# Homo sapiens BHLHE40 (Class E basic helix-loop-helix protein 40)

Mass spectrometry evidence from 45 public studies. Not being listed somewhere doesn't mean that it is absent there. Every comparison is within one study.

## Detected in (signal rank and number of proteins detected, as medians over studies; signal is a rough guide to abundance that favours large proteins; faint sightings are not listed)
prostate cancer cells | rank 1000 of 2000 (1 study)
SNU-C5 cells (Homo sapiens with Escherichia coli) | rank 3600 of 9100 (1 study)
PANC-1 cells | rank 3400 of 7800 (1 study)
T cells | rank 2700 of 4400 (1 study)
proximal tubular epithelial cells | rank 3400 of 6400 (1 study)
OPM-2 cells | rank 3900 of 8100 (1 study)
LP-1 cells | rank 4100 of 8100 (1 study)
K562 cells | rank 4400 of 7700 (1 study)
lymphoma cell lines | rank 4900 of 9100 (1 study)
colon organoids | rank 4500 of 7400 (1 study)
CD4+ T cells | rank 4600 of 7700 (1 study)
N/TERT-1 keratinocytes | rank 4700 of 6900 (1 study)
SNU-C5 cells | rank 5200 of 8000 (1 study)
ARPE-19 cells | rank 5400 of 8300 (1 study)
mammary xenograft tumor (Homo sapiens with Mus musculus) | rank 5400 of 8100 (1 study)

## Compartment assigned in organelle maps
nucleus | NCI-H1568 cells, NCI-H1975 cells, NCI-H2009 cells, NCI-H727 cells

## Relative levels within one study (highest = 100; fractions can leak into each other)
central nervous system cancer cell lines 100, upper aerodigestive tract cancer cell lines 71, biliary tract cancer cell lines 70, pancreas cancer cell lines 61, down to bone cancer cell lines 26
LCC2 cells 100, HCC70 cells 81, HCC1569 cells 46, HCC1937 cells 42, down to MCF7 cells 25
PEER cells 100, TALL-104 cells 39, CCRF-HSB-2 cells 26, BE-13 cells 21, down to LC4-1 cells 3

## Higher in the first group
EBV infection (7 days) vs uninfected [primary B cells isolated from human peripheral blood and cultured]: 1.9x (n=3)
differentiated cells vs stem cells [differentiated epithelial cells of human colon organoids grown in vitro vs stem cells of human colon organoids grown in vitro]: 1.8x (n=3)
Torin plus CK2 inhibitor vs Torin alone [cultured human cells (FamC set)]: 2x (n=4)
Torin plus ATR inhibitor vs Torin alone [cultured human cells (FamC set)]: 1.6x (n=4)
Torin plus CK2 inhibitor vs Torin alone [cultured human cells (FamB set)]: 1.9x (n=4)
Torin plus ATR inhibitor vs Torin alone [cultured human cells (FamB set)]: 1.7x (n=4)
TGFB1 (10 ng/mL, 48 h) vs untreated [human HCCLM3 hepatocellular carcinoma cells]: quantified only in TGFB1 (n=3)
KRAS G12D vs wild-type KRAS expression [human HEK293 Flp-In T-REx cells with tetracycline-induced KRAS-APEX2 fusion]: 2.1x (n=3)
MLN4924 (2 µM, 6 h) vs DMSO [human HEK293T cells]: quantified only in MLN4924 6 h (n=3)
MLN4924 (2 µM, 24 h) vs DMSO [human HEK293T cells]: quantified only in MLN4924 24 h (n=3)
10 mM FAC with copper vs untreated [human Huh7 hepatoma cells]: quantified only in 10 mM Cu-FAC (n=4)
8 uM Bortezomib (4 h) vs untreated, senescent cells [human IMR90 lung fibroblasts]: quantified only in Senescent + Bortezomib (n=4)
day 17 of differentiation vs day 0 [human induced pluripotent stem cells differentiated into keratinocytes in culture]: quantified only in Day 17 (n=5)
PMA vs untreated, in SNORD98-inactivated cells [human K562 cells with SNORD98 gene inactivated]: quantified only in SNORD98 KO PMA (n=4)
TGFb vs serum-free medium alone [human LX2 hepatic stellate cells]: 4.2x (n=3)
stimulation (anti-CD3/CD28, IL-12, IL-18, 18 h) vs IL-2 only [IL-2 expanded human MAIT cells isolated from blood and cultured]: 1.7x (n=4)
β-boswellic acid (50 µM, 48 h) vs untreated [human PC-3 prostate cancer cells]: 2.1x (n=3)
hypoxia (1% O2, 24 h) vs normoxia (20% O2, 24 h) [primary proximal tubular epithelial cells cultured from human kidney]: 1.5x (n=3)
differentiation for 10 days vs undifferentiated, wild type [human SH-SY5Y neuroblastoma cells]: quantified only in WT differentiated 10 (n=3)
EPEC-0 infection (2 h) vs uninfected [human SNU-C5 colorectal cancer cells]: 3.1x (n=2)
EPEC-1 infection (2 h) vs uninfected [human SNU-C5 colorectal cancer cells]: 3.8x (n=2)
EPEC-2 infection (2 h) vs uninfected [human SNU-C5 colorectal cancer cells]: 3.5x (n=2)
EPEC-1 TirAA infection (2 h) vs uninfected [human SNU-C5 colorectal cancer cells]: 3.1x (n=2)
hypoxia vs normoxia, both at pH 7.4 [human SW1222 colorectal cancer cells]: quantified only in hypoxia pH 7.4 (n=3)
acidic pH 6.4 vs pH 7.4, both in hypoxia [human SW1222 colorectal cancer cells]: 1.9x (n=3)
Nutlin-3a (24 h) vs DMSO, in parental cells [human U2OS osteosarcoma cells]: 1.5x (n=10)

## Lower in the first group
A. baumannii outer membrane vesicles (100 μg/ml, 3 h) vs PBS [human A549 lung epithelial cells]: 1.8x (n=5)
IMT1 (96 h) vs untreated [cultured human cancer cells]: 1.6x (n=5)
narciclasine (24 h) vs DMSO [human HMC3 microglial cells]: quantified only in DMSO control (n=3)
A-83-01 vs no inhibitor, both with TGFb [human LX2 hepatic stellate cells]: 6.1x (n=3)
25% cell-free amniotic fluid vs none, both with TGFb [human LX2 hepatic stellate cells]: 2.6x (n=3)
IFN-γ (24 h) vs no IFN-γ, both with negative control siRNA [human NCI-H1944 lung adenocarcinoma cells]: 1.8x (n=3)
IFN-γ (48 h) vs no IFN-γ, both with negative control siRNA [human NCI-H1944 lung adenocarcinoma cells]: 1.4x (n=3)
IFN-γ (24 h) vs no IFN-γ, both with PTP4A1 siRNA [human NCI-H1944 lung adenocarcinoma cells]: 1.7x (n=3)
10 µM TBBPA vs DMSO (4 days) [in vitro differentiated human SGBS adipocytes]: quantified only in DMSO 4 days (n=4)
10 µM TBBPA vs DMSO (8 days) [in vitro differentiated human SGBS adipocytes]: quantified only in DMSO 8 days (n=4)

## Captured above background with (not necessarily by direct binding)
MAFG miniTurbo pull-down (DMSO) vs NLS-miniTurbo control [streptavidin pull-downs of biotinylated proteins from human HEK293T cells expressing miniTurbo fusions]: quantified only in MAFG DMSO (n=2)
TurboID-TRIM52 pull-down vs TurboID-EGFP pull-down, both with epoxomicin [streptavidin pull-downs of biotinylated proteins from human RKO cells expressing TurboID-TRIM52 vs streptavidin pull-downs of biotinylated proteins from human RKO cells expressing TurboID-EGFP]: quantified only in TRIM52 epoxomicin (n=3)
RNF4-TULIP2 pull-down vs RNF4-TULIP2-ΔGG pull-down [Ni-NTA pull-downs of RNF4-TULIP2 constructs from human U2OS cells]: quantified only in RNF4-TULIP2 (n=2)
TurboID-PML wild type vs TurboID alone [streptavidin pull-downs from human U2OS cell lines stably expressing TurboID constructs]: quantified only in PML WT (n=3)
anti-SUMO2/3 IP vs control IgG IP, in wild-type cells [immunoprecipitates from human U2OS cells]: quantified only in WT SUMO2/3 IP (n=3)
anti-SUMO2/3 IP vs control IgG IP, in SENP3 knockout cells [immunoprecipitates from human U2OS cells]: quantified only in KO SUMO2/3 IP (n=3)

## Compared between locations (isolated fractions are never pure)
nucleus vs cytosol, resting cells [Homo sapiens CD4+ T cells]: 9.1x higher (n=3)

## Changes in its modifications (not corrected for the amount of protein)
S206 phosphorylation (O14503): vvDD-IL2 vaccinia virus infection vs mock [human PANC-1 pancreatic carcinoma cells]: 2.5x lower (n=4)
S207 phosphorylation (O14503): MRTX1257 (24 h) vs DMSO [human NCI-H358 lung cancer cells]: 2.2x lower (n=4)
S207 phosphorylation (O14503): vvDD-IL2 vaccinia virus infection vs mock [human PANC-1 pancreatic carcinoma cells]: 2.9x lower (n=4)
S383 phosphorylation (O14503): 10% serum (10 min) vs untreated [human cardiac myocytes (HCM) in culture]: 2.3x lower (n=4)
S383 phosphorylation (O14503): 10% serum (10 min) vs untreated [human ML-1 cells]: 2.6x lower (n=4)